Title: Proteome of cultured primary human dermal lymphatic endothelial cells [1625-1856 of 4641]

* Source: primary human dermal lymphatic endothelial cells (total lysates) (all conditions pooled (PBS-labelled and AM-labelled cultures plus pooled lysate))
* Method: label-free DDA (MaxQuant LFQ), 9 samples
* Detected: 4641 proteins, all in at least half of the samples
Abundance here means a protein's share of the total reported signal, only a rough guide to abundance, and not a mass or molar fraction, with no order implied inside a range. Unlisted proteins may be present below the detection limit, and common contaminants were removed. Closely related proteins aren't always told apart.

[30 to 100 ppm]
* AP2-associated protein kinase 1 (AAK1)
* ATP-binding cassette sub-family F member 3 (ABCF3)
* Abl interactor 1 (ABI1)
* Low molecular weight phosphotyrosine protein phosphatase (ACP1)
* Disintegrin and metalloproteinase domain-containing protein 10 (ADAM10)
* ADP-ribosylhydrolase ARH3 (ADPRS)
* Proteasomal ubiquitin receptor ADRM1 (ADRM1)
* Arf-GAP domain and FG repeat-containing protein 1 (AGFG1)
* AH receptor-interacting protein (AIP)
* Aflatoxin B1 aldehyde reductase member 2 (AKR7A2)
* ADP-ribosylation factor 5 (ARF5)
* ADP-ribosylation factor 6 (ARF6)
* Brefeldin A-inhibited guanine nucleotide-exchange protein 1 (ARFGEF1)
* Armadillo repeat-containing X-linked protein 3 (ARMCX3)
* Damage-control phosphatase ARMT1 (ARMT1)
* Acid ceramidase (ASAH1)
* Ataxin-10 (ATXN10)
* Breakpoint cluster region protein (BCR)
* Calcium-regulated heat-stable protein 1 (CARHSP1)
* Cell division cycle and apoptosis regulator protein 1 (CCAR1)
* CD151 antigen (CD151)
* Leukocyte surface antigen CD47 (CD47)
* CD63 antigen (CD63)
* Complement component C1q receptor (CD93)
* Chitinase domain-containing protein 1 (CHID1)
* Charged multivesicular body protein 1a (CHMP1A)
* Charged multivesicular body protein 2a (CHMP2A)
* Calcineurin B homologous protein 1 (CHP1)
* CLIP-associating protein 1 (CLASP1)
* ATP-dependent Clp protease proteolytic subunit, mitochondrial (CLPP)
* Clustered mitochondria protein homolog (CLUH)
* Cleavage and polyadenylation specificity factor subunit 7 (CPSF7)
* Crk-like protein (CRKL)
* Casein kinase II subunit beta (CSNK2B)
* C-terminal-binding protein 1 (CTBP1)
* Lysosomal protective protein (CTSA)
* CTTNBP2 N-terminal-like protein (CTTNBP2NL)
* Cullin-3 (CUL3)
* Cullin-5 (CUL5)
* NADH-cytochrome b5 reductase 1 (CYB5R1)
* CYFIP-related Rac1 interactor B (CYRIB)
* Dolichyl-diphosphooligosaccharide--protein glycosyltransferase subunit DAD1 (DAD1)
* Small ribosomal subunit protein mS29 (DAP3)
* Dynactin subunit 3 (DCTN3)
* Dynactin subunit 4 (DCTN4)
* DCN1-like protein 5 (DCUN1D5)
* Sphingolipid delta(4)-desaturase DES1 (DEGS1)
* Diacylglycerol kinase alpha (DGKA)
* ATP-dependent RNA helicase DHX29 (DHX29)
* Protein diaphanous homolog 2 (DIAPH2)
* H/ACA ribonucleoprotein complex subunit DKC1 (DKC1)
* Dickkopf-related protein 3 (DKK3)
* DnaJ homolog subfamily C member 9 (DNAJC9)
* Dynamin-binding protein (DNMBP)
* Engulfment and cell motility protein 1 (ELMO1)
* Elongin-C (ELOC)
* Erlin-1 (ERLIN1)
* Exocyst complex component 3 (EXOC3)
* Exocyst complex component 5 (EXOC5)
* Protein FAM107B (FAM107B)
* Protein FAM162A (FAM162A)
* Protein FAM3C (FAM3C)
* Squalene synthase (FDFT1)
* FYVE, RhoGEF and PH domain-containing protein 5 (FGD5)
* FH1/FH2 domain-containing protein 1 (FHOD1)
* Filamin A-interacting protein 1-like (FILIP1L)
* Mitochondrial fission 1 protein (FIS1)
* Peptidyl-prolyl cis-trans isomerase FKBP11 (FKBP11)
* FK506-binding protein 15 (FKBP15)
* Formin-binding protein 1-like (FNBP1L)
* Protein furry homolog-like (FRYL)
* Alpha-ketoglutarate-dependent dioxygenase FTO (FTO)
* Cyclin-G-associated kinase (GAK)
* Gem-associated protein 5 (GEMIN5)
* ARF GTPase-activating protein GIT1 (GIT1)
* Beta-galactosidase (GLB1)
* Glucosamine 6-phosphate N-acetyltransferase (GNPNAT1)
* Golgin subfamily A member 4 (GOLGA4)
* Phospholipid hydroperoxide glutathione peroxidase GPX4 (GPX4)
* GRB2-related adapter protein (GRAP/GRAPL)
* Glutathione S-transferase Mu 1 (GSTM1/GSTM4)
* Very-long-chain (3R)-3-hydroxyacyl-CoA dehydratase 3 (HACD3)
* Hydroxyacyl-coenzyme A dehydrogenase, mitochondrial (HADH)
* Histone deacetylase 1 (HDAC1)
* Hepatoma-derived growth factor-related protein 2 (HDGFL2)
* E3 ubiquitin-protein ligase HECTD1 (HECTD1)
* 3-hydroxyisobutyrate dehydrogenase, mitochondrial (HIBADH)
* 3-hydroxyisobutyryl-CoA hydrolase, mitochondrial (HIBCH)
* Isopentenyl-diphosphate Delta-isomerase 1 (IDI1)
* Inositol monophosphatase 1 (IMPA1)
* Importin-4 (IPO4)
* Integrin beta-4 (ITGB4)
* Isovaleryl-CoA dehydrogenase, mitochondrial (IVD)
* Protein jagunal homolog 1 (JAGN1)
* Importin subunit alpha-5 (KPNA1)
* Importin subunit alpha-3 (KPNA4)
* Lipase maturation factor 2 (LMF2)
* LIM domain 7 (LMO7)
* Leucyl-cystinyl aminopeptidase (LNPEP)
* Leucine-rich repeat flightless-interacting protein 2 (LRRFIP2)
* U6 snRNA-associated Sm-like protein LSm4 (LSM4)
* U6 snRNA-associated Sm-like protein LSm6 (LSM6)
* Tyrosine-protein kinase Lyn (LYN)
* Cation-dependent mannose-6-phosphate receptor (M6PR)
* Dolichyl-diphosphooligosaccharide--protein glycosyltransferase subunit MAGT1 (MAGT1)
* Alpha-mannosidase 2 (MAN2A1)
* Lysosomal alpha-mannosidase (MAN2B1)
* Microtubule-associated protein RP/EB family member 2 (MAPRE2)
* Mitochondrial antiviral-signaling protein (MAVS)
* Transport and Golgi organization protein 1 homolog (MIA3)
* Mixed lineage kinase domain-like protein (MLKL)
* MOB kinase activator 1B (MOB1B/MOB1A)
* Double-strand break repair protein MRE11 (MRE11)
* Large ribosomal subunit protein uL4m (MRPL4)
* Small ribosomal subunit protein mS23 (MRPS23)
* mRNA turnover protein 4 homolog (MRTO4)
* Myc target protein 1 (MYCT1)
* Unconventional myosin-IXb (MYO9B)
* N-alpha-acetyltransferase 50 (NAA50)
* Condensin complex subunit 1 (NCAPD2)
* Nuclear cap-binding protein subunit 1 (NCBP1)
* SH2/SH3 adapter protein NCK1 (NCK1)
* Nicastrin (NCSTN)
* NADH dehydrogenase [ubiquinone] 1 alpha subcomplex subunit 12 (NDUFA12)
* NADH dehydrogenase [ubiquinone] iron-sulfur protein 4, mitochondrial (NDUFS4)
* NADH dehydrogenase [ubiquinone] iron-sulfur protein 8, mitochondrial (NDUFS8)
* E3 ubiquitin-protein ligase NEDD4 (NEDD4)
* Nuclear factor NF-kappa-B p100 subunit (NFKB2)
* Nuclear receptor-binding protein (NRBP1)
* Neuropilin-2 (NRP2)
* NudC domain-containing protein 3 (NUDCD3)
* Diphosphoinositol polyphosphate phosphohydrolase 2 (NUDT4/NUDT4B)
* Nuclear pore complex protein Nup107 (NUP107)
* Dynamin-like GTPase OPA1, mitochondrial (OPA1)
* Prolyl 4-hydroxylase subunit alpha-2 (P4HA2)
* Polyadenylate-binding protein 2 (PABPN1)
* Polyadenylate-binding protein-interacting protein 1 (PAIP1)
* Beta-parvin (PARVB)
* Protein PBDC1 (PBDC1)
* Pterin-4-alpha-carbinolamine dehydratase (PCBD1)
* Phosphoenolpyruvate carboxykinase [GTP], mitochondrial (PCK2)
* Ethanolamine-phosphate cytidylyltransferase (PCYT2)
* cGMP-dependent 3',5'-cyclic phosphodiesterase (PDE2A)
* Sister chromatid cohesion protein PDS5 homolog A (PDS5A)
* Astrocytic phosphoprotein PEA-15 (PEA15)
* Serine/threonine-protein phosphatase PGAM5, mitochondrial (PGAM5)
* Phosphoglucomutase-1 (PGM1)
* Piezo-type mechanosensitive ion channel component 1 (PIEZO1)
* Peptidyl-prolyl cis-trans isomerase NIMA-interacting 1 (PIN1)
* Serine/threonine-protein kinase N2 (PKN2)
* Cytosolic phospholipase A2 gamma (PLA2G4C)
* 1-phosphatidylinositol 4,5-bisphosphate phosphodiesterase beta-3 (PLCB3)
* Phospholipase D1 (PLD1)
* Mitochondrial-processing peptidase subunit beta (PMPCB)
* Pyridoxine-5'-phosphate oxidase (PNPO)
* Polyribonucleotide nucleotidyltransferase 1, mitochondrial (PNPT1)
* DNA-directed RNA polymerase II subunit RPB1 (POLR2A)
* Serine/threonine-protein phosphatase 2A 56 kDa regulatory subunit delta isoform (PPP2R5D)
* Ribose-phosphate pyrophosphokinase 2 (PRPS2)
* Inactive tyrosine-protein kinase 7 (PTK7)
* Pumilio homolog 1 (PUM1)
* Pyrroline-5-carboxylate reductase 2 (PYCR2)
* KH domain-containing RNA-binding protein QKI (QKI)
* Ras-related protein Rab-32 (RAB32)
* Rab GTPase-binding effector protein 1 (RABEP1)
* DNA repair protein RAD50 (RAD50)
* Ras GTPase-activating protein 1 (RASA1)
* RNA-binding protein 12 (RBM12)
* RNA-binding motif, single-stranded-interacting protein 2 (RBMS2)
* Protein RCC2 (RCC2)
* Raftlin (RFTN1)
* Chaperone Ric-8A (RIC8A)
* Antiviral innate immune response receptor RIG-I (RIGI)
* Regulator of microtubule dynamics protein 3 (RMDN3)
* RNA-binding protein with serine-rich domain 1 (RNPS1)
* Replication protein A 32 kDa subunit (RPA2)
* Ribonuclease P protein subunit p38 (RPP38)
* RRP12-like protein (RRP12)
* RNA 3'-terminal phosphate cyclase (RTCA)
* Phosphatidylinositol-3-phosphatase SAC1 (SACM1L)
* U4/U6.U5 tri-snRNP-associated protein 1 (SART1)
* Translocation protein SEC62 (SEC62)
* Serpin B8 (SERPINB8)
* Splicing factor 3B subunit 6 (SF3B6)
* SH3 and PX domain-containing protein 2B (SH3PXD2B)
* SH3 and multiple ankyrin repeat domains protein 3 (SHANK3)
* SHC-transforming protein 1 (SHC1)
* Superkiller complex protein 8 (SKIC8)
* Electrogenic aspartate/glutamate antiporter SLC25A12, mitochondrial (SLC25A12)
* Electrogenic aspartate/glutamate antiporter SLC25A13, mitochondrial (SLC25A13)
* SRA stem-loop-interacting RNA-binding protein, mitochondrial (SLIRP)
* Structural maintenance of chromosomes protein 2 (SMC2)
* Structural maintenance of chromosomes protein 4 (SMC4)
* SNW domain-containing protein 1 (SNW1)
* Spartin (SPART)
* Serine/arginine repetitive matrix protein 1 (SRRM1)
* Serine/arginine-rich splicing factor 6 (SRSF6)
* Serine/threonine-protein kinase 24 (STK24)
* Striatin (STRN)
* Syntaxin-binding protein 1 (STXBP1)
* Succinate--CoA ligase [ADP-forming] subunit beta, mitochondrial (SUCLA2)
* Small ubiquitin-related modifier 1 (SUMO1)
* Transgelin (TAGLN)
* Tax1-binding protein 3 (TAX1BP3)
* Tubulin-specific chaperone D (TBCD)
* Transcription elongation factor A protein 1 (TCEA1)
* Transcription factor A, mitochondrial (TFAM)
* TGF-beta receptor type-2 (TGFBR2)
* Translation machinery-associated protein 7 (TMA7)
* Transmembrane emp24 domain-containing protein 5 (TMED5)
* Transmembrane protein 205 (TMEM205)
* Transmembrane protein 214 (TMEM214)
* DNA topoisomerase 2-beta (TOP2B)
* Triple functional domain protein (TRIO)
* E3 ubiquitin-protein ligase TRIP12 (TRIP12)
* tRNA methyltransferase 10 homolog C (TRMT10C)
* Tetratricopeptide repeat protein 1 (TTC1)
* Tubulin alpha-4A chain (TUBA4A)
* Tubulin gamma-1 chain (TUBG1/TUBG2)
* Splicing factor U2AF 35 kDa subunit (U2AF1)
* U2 snRNP-associated SURP motif-containing protein (U2SURP)
* Ubiquilin-2 (UBQLN2)
* Nucleolar transcription factor 1 (UBTF)
* UBX domain-containing protein 4 (UBXN4)
* Vesicle-associated membrane protein 5 (VAMP5)
* Exportin-5 (XPO5)
* Exportin-T (XPOT)
* YLP motif-containing protein 1 (YLPM1)
* YTH domain-containing family protein 3 (YTHDF3)
* Zinc finger CCCH domain-containing protein 7B (ZC3H7B)
* BUB3-interacting and GLEBS motif-containing protein ZNF207 (ZNF207)
* Zinc finger protein ZPR1 (ZPR1)